# Mus musculus Pik3cg Phosphatidylinositol 4,5-bisphosphate 3-kinase catalytic subunit gamma isoform [Q9JHG7]

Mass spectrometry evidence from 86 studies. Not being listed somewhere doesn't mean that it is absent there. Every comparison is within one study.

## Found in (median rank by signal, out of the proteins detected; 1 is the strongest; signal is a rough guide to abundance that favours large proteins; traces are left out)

* lung neutrophils	#1100 of 4200 (1 study)
* N9 microglia	#1400 of 6300 (1 study)
* subcutaneous white adipose tissue	#1500 of 6100 (1 study)
* preosteoclasts	#1600 of 5600 (1 study)
* spinal cord macrophages	#2000 of 8400 (1 study)
* Th2 cells	#2000 of 7200 (2 studies, 1600 to 2400)
* bone marrow	#2100 of 7600 (2 studies, 2100 to 2200)
* bone marrow inflammatory monocytes	#2000 of 6700 (1 study)
* mast cells	#2100 of 6600 (1 study)
* synovial fluid cells	#1500 of 3100 (1 study)
* blood myeloid cells	#2000 of 6000 (1 study)
* AML cells	#2100 of 5600 (1 study)
* microglia	#2200 of 6100 (8 studies, middle half 1900 to 2400)
* Ba/F3 cells	#2100 of 5300 (2 studies, 1600 to 2600)
* bone marrow neutrophils	#1800 of 4000 (3 studies, 1100 to 2400)
* marginal zone B cells	#2100 of 4900 (1 study)
* splenic marginal zone B cells	#2100 of 4900 (1 study)
* alveolar macrophages	#1900 of 4000 (1 study)
* bone marrow monocytes	#2000 of 4100 (1 study)
* bone marrow-derived macrophages	#2500 of 6300 (6 studies, 1200 to 3600)
* MutuDC cells	#2600 of 6400 (1 study)
* Hoxb8-derived neutrophils	#2000 of 3900 (1 study)
* cytotoxic T cells	#2700 of 6600 (5 studies, 1800 to 3200)
* blood basophils	#2100 of 3700 (1 study)
* immortalized bone marrow-derived macrophages	#2500 of 5100 (3 studies, 2000 to 3600)
* cultured microglia	#3000 of 7000 (1 study)
* spleen B cells	#2800 of 5900 (2 studies, 2300 to 3200)
* Th17 cells	#2800 of 6000 (1 study)
* blood progenitor cells	#3300 of 8300 (1 study)
* T cells	#3200 of 7400 (1 study)
* bone marrow-derived dendritic cells	#2100 of 3200 (1 study)
* BMA3.1A7 cells	#2800 of 5500 (1 study)
* CD8+ T cells	#3300 of 6900 (6 studies, 3000 to 4900)
* natural killer cells	#2700 of 4600 (2 studies, 2400 to 3000)
* naive CD4+ T cells	#2500 of 3800 (1 study)
* immortalized macrophages	#2900 of 4900 (1 study)
* B cells	#3400 of 6800 (2 studies, 3000 to 3800)
* activated B cells	#3700 of 7800 (2 studies)
* RAW264.7 cells	#3100 of 5300 (3 studies, 2800 to 3200)
* thymus	#3800 of 7900 (2 studies, 3400 to 4300)
* IMG microglial cells	#3800 of 7700 (2 studies, 3500 to 4200)
* peritoneal mast cells	#3000 of 4700 (1 study)
* lineage-negative bone marrow cells	#2800 of 4000 (1 study)
* J774A.1 cells	#3400 of 5900 (1 study)
* spleen	#4300 of 8300 (5 studies, 2900 to 4700)
* lymph node T cells	#4000 of 7000 (1 study)
* colon	#4700 of 9400 (2 studies, 4100 to 5200)
* γδT17 cells	#3800 of 6100 (1 study)
* cortical astrocytes	#4000 of 6500 (1 study)
* peritoneal macrophages	#4200 of 6800 (1 study)
* hematopoietic progenitor cells	#4200 of 6600 (1 study)
* CD4+ T cells	#4500 of 7200 (2 studies, 3900 to 5100)
* BV-2 cells	#4500 of 7100 (2 studies, 3600 to 5400)
* visceral adipose tissue	#5700 of 8700 (1 study)
* subcutaneous adipose tissue	#6000 of 8700 (1 study)

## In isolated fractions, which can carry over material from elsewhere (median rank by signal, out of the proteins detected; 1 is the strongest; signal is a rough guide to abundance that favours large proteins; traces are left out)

* bone marrow, cytoplasm	#1700 of 7300 (1 study)

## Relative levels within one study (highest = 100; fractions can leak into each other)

* microglia 100, cultured microglia 57, BV-2 cells 10
* subcutaneous white adipose tissue 100, bone marrow 48, spleen 36, lung 24, down to stomach 16

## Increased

* membrane fraction of bone marrow cells from INR leukemic mice co-cultured with bone marrow endothelial cells | Compound 27 Elovl1 inhibitor (7 days) vs vehicle | 1.5-fold (n=3)
* medium conditioned for 24 h by gonadal white adipose tissue adipocytes from high-fat-diet-fed mice | medium from Atg7 knockout adipocytes vs medium from wild type adipocytes, both on high-fat diet | 1.8-fold (n=4)
* neutrophils differentiated from mouse Hoxb8 cells for 4 days vs mouse Hoxb8 cell-derived progenitors, before differentiation | day 4 neutrophils vs day 0 progenitors, control cells | 3.4-fold (n=3)
* back skin of adult mice | imiquimod with vehicle gel vs vehicle gel only | 2.7-fold (n=6)
* spleen of C57BL/6J mice | 4 weeks vs 1 week of age | 1.7-fold (n=10)

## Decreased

* primary B cells from mouse lymph nodes, activated in culture | LPS + IL-4 stimulation vs naive | 11-fold (n=3)
* CD19+ B cells sorted from lymph nodes of adult C57BL/6 mice | LPS and IL-4 (24 h) vs naive | 2.8-fold (n=3)
* splenic CD23+ B cells from mice, purified and stimulated in vitro | TLR9 ligand added vs none, in wild-type B cells stimulated with anti-IgM and anti-CD40 | 1.8-fold (n=4)
* splenic CD23+ B cells from mice, purified and stimulated in vitro | TLR9 ligand added vs none, in Rock1 knockout B cells stimulated with anti-IgM and anti-CD40 | 2.1-fold (n=4)
* B cells purified from lymph nodes of adult C57BL/6 mice | anti-CD40 (40 h) vs naive | 7.8-fold (n=3)
* B cells purified from lymph nodes of adult C57BL/6 mice | anti-CD40 + IL-4 (40 h) vs naive | 19-fold (n=3)
* B cells purified from lymph nodes of adult C57BL/6 mice | anti-IgM (40 h) vs naive | 14-fold (n=3)
* B cells purified from lymph nodes of adult C57BL/6 mice | anti-IgM + anti-CD40 (40 h) vs naive | 65-fold (n=3); this study has 2 more such comparisons
* CD8+ T cells from wild-type mice | CD3/CD28 stimulation for 48 h vs not stimulated, Foxk1 knockout | 2.2-fold (n=4)
* back skin of adult mice | cligosiban vs vehicle gel, both with imiquimod | 1.6-fold (n=6)
* back skin of adult mice | anti-IL-17RA antibody vs vehicle gel, both with imiquimod | 1.5-fold (n=6)

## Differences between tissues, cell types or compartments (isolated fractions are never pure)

* Mus musculus | GFP-positive interneurons vs GFP-negative cells, both from sham mice | 8-fold higher (n=6)